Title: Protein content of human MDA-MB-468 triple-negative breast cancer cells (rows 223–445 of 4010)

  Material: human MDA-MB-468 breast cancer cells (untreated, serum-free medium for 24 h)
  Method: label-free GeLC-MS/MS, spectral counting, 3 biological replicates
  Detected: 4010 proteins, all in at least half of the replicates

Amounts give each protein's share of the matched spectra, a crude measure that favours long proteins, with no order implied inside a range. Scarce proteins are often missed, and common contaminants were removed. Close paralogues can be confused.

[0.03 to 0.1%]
Symbol	Protein name
ABCF1	ATP-binding cassette sub-family F member 1
ACAT2	Acetyl-CoA acetyltransferase, cytosolic
ACO2	Aconitate hydratase, mitochondrial
ACTA1/ACTC1/ACTG2/…	Actin, alpha skeletal muscle
ACTR3	Actin-related protein 3
AFG3L2	Mitochondrial inner membrane m-AAA protease component AFG3L2
AHCY	Adenosylhomocysteinase
AK2	Adenylate kinase 2, mitochondrial
AKR1B1	Aldo-keto reductase family 1 member B1
ALDH1A3	Retinaldehyde dehydrogenase 3
AP2A1	AP-2 complex subunit alpha-1
AP2B1	AP-2 complex subunit beta
APEX1	DNA repair nuclease/redox regulator APEX1
ARF1	ADP-ribosylation factor 1
ATIC	Bifunctional purine biosynthesis protein ATIC
ATP2A2/ATP2A3	Sarcoplasmic/endoplasmic reticulum calcium ATPase 2
ATP6V1A	V-type proton ATPase catalytic subunit A
BAG6	Large proline-rich protein BAG6
BLVRB	Flavin reductase (NADPH)
CACYBP	Calcyclin-binding protein
CALM3/CALM2/CALM1/…	Calmodulin-3
CAPNS1/CAPNS2	Calpain small subunit 1
CAPRIN1	Caprin-1
CAPZA1	F-actin-capping protein subunit alpha-1
CAPZB	F-actin-capping protein subunit beta
CARS1	Cysteine--tRNA ligase, cytoplasmic
CAST	Calpastatin
CBR1	Carbonyl reductase [NADPH] 1
CCAR2	Cell cycle and apoptosis regulator protein 2
CCT6A	T-complex protein 1 subunit zeta
CD44	CD44 antigen
CDC5L	Cell division cycle 5-like protein
CHD4/CHD5	Chromodomain-helicase-DNA-binding protein 4
CKAP4	Cytoskeleton-associated protein 4
CKAP5	Cytoskeleton-associated protein 5
CLIC4/CLIC2	Chloride intracellular channel protein 4
COMT	Catechol O-methyltransferase
COPB1	Coatomer subunit beta
COPB2	Coatomer subunit beta'
COPG1	Coatomer subunit gamma-1
CORO1B	Coronin-1B
CRABP2	Cellular retinoic acid-binding protein 2
CRYBG1	Beta/gamma crystallin domain-containing protein 1
CSDE1	Cold shock domain-containing protein E1
CTPS1	CTP synthase 1
CTSD	Cathepsin D
DDX39B	Spliceosome RNA helicase DDX39B
DDX3X/DDX3Y/DDX4	ATP-dependent RNA helicase DDX3X
DDX46	Probable ATP-dependent RNA helicase DDX46
DIAPH1	Protein diaphanous homolog 1
DPP3	Dipeptidyl peptidase 3
DPYSL2	Dihydropyrimidinase-related protein 2
ECHS1	Enoyl-CoA hydratase, mitochondrial
EEF1D	Elongation factor 1-delta
EFTUD2	116 kDa U5 small nuclear ribonucleoprotein component
EHD1	EH domain-containing protein 1
EIF2S1	Eukaryotic translation initiation factor 2 subunit 1
EIF2S3/EIF2S3B	Eukaryotic translation initiation factor 2 subunit 3
EIF3C/EIF3CL	Eukaryotic translation initiation factor 3 subunit C
EIF3G	Eukaryotic translation initiation factor 3 subunit G
EIF3I	Eukaryotic translation initiation factor 3 subunit I
EIF5A/EIF5AL1	Eukaryotic translation initiation factor 5A-1
EIF5B	Eukaryotic translation initiation factor 5B
EPHX1	Epoxide hydrolase 1
EPPK1	Epiplakin
ESYT1	Extended synaptotagmin-1
FH	Fumarate hydratase, mitochondrial
G3BP1	Ras GTPase-activating protein-binding protein 1
GFPT1	Glutamine--fructose-6-phosphate aminotransferase [isomerizing] 1
GLUD1	Glutamate dehydrogenase 1, mitochondrial
GMPS	GMP synthase [glutamine-hydrolyzing]
GOT2	Aspartate aminotransferase, mitochondrial
GSN/DNAI7	Gelsolin
GSPT1/GSPT2	Eukaryotic peptide chain release factor GTP-binding subunit ERF3A
GSTP1	Glutathione S-transferase P
H1-5	Histone H1.5
HADHB	Trifunctional enzyme subunit beta, mitochondrial
HDLBP	Vigilin
HMGCS1/HMGCS2	Hydroxymethylglutaryl-CoA synthase, cytoplasmic
HNRNPA3	Heterogeneous nuclear ribonucleoprotein A3
HNRNPAB	Heterogeneous nuclear ribonucleoprotein A/B
HNRNPD	Heterogeneous nuclear ribonucleoprotein D0
HNRNPF	Heterogeneous nuclear ribonucleoprotein F
HSD17B10	3-hydroxyacyl-CoA dehydrogenase type-2
HSD17B4	Peroxisomal multifunctional enzyme type 2
IARS2	Isoleucine--tRNA ligase, mitochondrial
IDH1	Isocitrate dehydrogenase [NADP] cytoplasmic
IDH2	Isocitrate dehydrogenase [NADP], mitochondrial
IMMT	MICOS complex subunit MIC60
IMPDH2	Inosine-5'-monophosphate dehydrogenase 2
IPO7	Importin-7
ISYNA1	Inositol-3-phosphate synthase 1
JUP	Junction plakoglobin
KARS1	Lysine--tRNA ligase
KIF5B	Kinesin-1 heavy chain
LARS1	Leucine--tRNA ligase, cytoplasmic
LONP1	Lon protease homolog, mitochondrial
LSS	Lanosterol synthase
MACF1	Microtubule-actin cross-linking factor 1, isoforms 1/2/3/4/5
MACROH2A1	Core histone macro-H2A.1
MAP4	Microtubule-associated protein 4
MCM2	DNA replication licensing factor MCM2
MCM3	DNA replication licensing factor MCM3
MCM4/MCM8	DNA replication licensing factor MCM4
MCM6	DNA replication licensing factor MCM6
MCM7	DNA replication licensing factor MCM7
MDH1	Malate dehydrogenase, cytoplasmic
MSH2	DNA mismatch repair protein Msh2
MSH6	DNA mismatch repair protein Msh6
MVP	Major vault protein
MYH10	Myosin-10
MYL12A/MYL12B	Myosin regulatory light chain 12A
MYL6	Myosin light polypeptide 6
MYO1C	Unconventional myosin-Ic
NAMPT	Nicotinamide phosphoribosyltransferase
NARS1	Asparagine--tRNA ligase, cytoplasmic
NHERF1	Na(+)/H(+) exchange regulatory cofactor NHE-RF1
NME2	Nucleoside diphosphate kinase B
NONO	Non-POU domain-containing octamer-binding protein
NOTCH3	Neurogenic locus notch homolog protein 3
NPEPPS/NPEPPSL1	Puromycin-sensitive aminopeptidase
NRDC	Nardilysin
NSDHL	Sterol-4-alpha-carboxylate 3-dehydrogenase, decarboxylating
NSUN2	RNA cytosine C(5)-methyltransferase NSUN2
NUP153	Nuclear pore complex protein Nup153
NUP155	Nuclear pore complex protein Nup155
NUP93	Nuclear pore complex protein Nup93
OLA1	Obg-like ATPase 1
OSBP/OSBP2	Oxysterol-binding protein 1
OTUB1	Ubiquitin thioesterase OTUB1
PA2G4	Proliferation-associated protein 2G4
PADI2	Protein-arginine deiminase type-2
PAICS	Bifunctional phosphoribosylaminoimidazole carboxylase/phosphoribosylaminoimidazole succinocarboxamide synthetase
PARK7	Parkinson disease protein 7
PC	Pyruvate carboxylase, mitochondrial
PCBP1	Poly(rC)-binding protein 1
PCNA	Proliferating cell nuclear antigen
PEBP1	Phosphatidylethanolamine-binding protein 1
PFKL	ATP-dependent 6-phosphofructokinase, liver type
PGLS	6-phosphogluconolactonase
PGM1	Phosphoglucomutase-1
PGRMC1	Membrane-associated progesterone receptor component 1
PNP	Purine nucleoside phosphorylase
PPIB	Peptidyl-prolyl cis-trans isomerase B
PPP2R1A	Serine/threonine-protein phosphatase 2A 65 kDa regulatory subunit A alpha isoform
PRDX2	Peroxiredoxin-2
PRDX4	Peroxiredoxin-4
PRDX5	Peroxiredoxin-5, mitochondrial
PREP	Prolyl endopeptidase
PRRC2C	Protein PRRC2C
PSAT1	Phosphoserine aminotransferase
PSMA5	Proteasome subunit alpha type-5
PSMA6	Proteasome subunit alpha type-6
PSMA7/PSMA8	Proteasome subunit alpha type-7
PSMC2	26S proteasome regulatory subunit 7
PSMD11	26S proteasome non-ATPase regulatory subunit 11
PSME1	Proteasome activator complex subunit 1
PTPRF	Receptor-type tyrosine-protein phosphatase F
PYGB	Glycogen phosphorylase, brain form
RAB1B/RAB1C	Ras-related protein Rab-1B
RAB6A	Ras-related protein Rab-6A
RAB7A	Ras-related protein Rab-7a
RAN	GTP-binding nuclear protein Ran
RANGAP1	Ran GTPase-activating protein 1
RNH1	Ribonuclease inhibitor
RNPEP	Aminopeptidase B
RPL10/RPL10L	Large ribosomal subunit protein uL16
RPL10A	Large ribosomal subunit protein uL1
RPL12	Large ribosomal subunit protein uL11
RPL17	Large ribosomal subunit protein uL22
RPL23A	Large ribosomal subunit protein uL23
RPL27	Large ribosomal subunit protein eL27
RPL6	Large ribosomal subunit protein eL6
RPLP0/RPLP0P6	Large ribosomal subunit protein uL10
RPN2	Dolichyl-diphosphooligosaccharide--protein glycosyltransferase subunit 2
RPS10/RPS10P5	Small ribosomal subunit protein eS10
RPS11	Small ribosomal subunit protein uS17
RPS13	Small ribosomal subunit protein uS15
RPS14	Small ribosomal subunit protein uS11
RPS16	Small ribosomal subunit protein uS9
RPS18	Small ribosomal subunit protein uS13
RPS2	Small ribosomal subunit protein uS5
RPS6	Small ribosomal subunit protein eS6
RPS7	Small ribosomal subunit protein eS7
RPS8	Small ribosomal subunit protein eS8
RUVBL1	RuvB-like 1
RUVBL2	RuvB-like 2
SARS1	Serine--tRNA ligase, cytoplasmic
SDHA	Succinate dehydrogenase [ubiquinone] flavoprotein subunit, mitochondrial
SEC24C	Protein transport protein Sec24C
SERBP1	SERPINE1 mRNA-binding protein 1
SERPINH1	Serpin H1
SF3A1	Splicing factor 3A subunit 1
SHMT2	Serine hydroxymethyltransferase, mitochondrial
SLC3A2	Amino acid transporter heavy chain SLC3A2
SLC44A2	Choline transporter-like protein 2
SMARCA5	SWI/SNF-related matrix-associated actin-dependent regulator of chromatin subfamily A member 5
SMC1A	Structural maintenance of chromosomes protein 1A
SMC3	Structural maintenance of chromosomes protein 3
SMCHD1	Structural maintenance of chromosomes flexible hinge domain-containing protein 1
SPTBN2	Spectrin beta chain, non-erythrocytic 2
SSRP1	FACT complex subunit SSRP1
STRAP	Serine-threonine kinase receptor-associated protein
SUPT16H	FACT complex subunit SPT16
THRAP3	Thyroid hormone receptor-associated protein 3
TMPO	Lamina-associated polypeptide 2, isoform alpha
TNPO1	Transportin-1
TOP1/TOP1MT	DNA topoisomerase 1
TPM4/CCDC57	Tropomyosin alpha-4 chain
TPP2	Tripeptidyl-peptidase 2
TRAP1	Heat shock protein 75 kDa, mitochondrial
TUFM	Elongation factor Tu, mitochondrial
TXNDC5	Thioredoxin domain-containing protein 5
UBA2	SUMO-activating enzyme subunit 2
UBR4	E3 ubiquitin-protein ligase UBR4
UGGT1	UDP-glucose:glycoprotein glucosyltransferase 1
USO1	General vesicular transport factor p115
USP14	Ubiquitin carboxyl-terminal hydrolase 14
USP5	Ubiquitin carboxyl-terminal hydrolase 5
VAPA	Vesicle-associated membrane protein-associated protein A
VPS35	Vacuolar protein sorting-associated protein 35
YWHAB	14-3-3 protein beta/alpha
ZC3HAV1	Zinc finger CCCH-type antiviral protein 1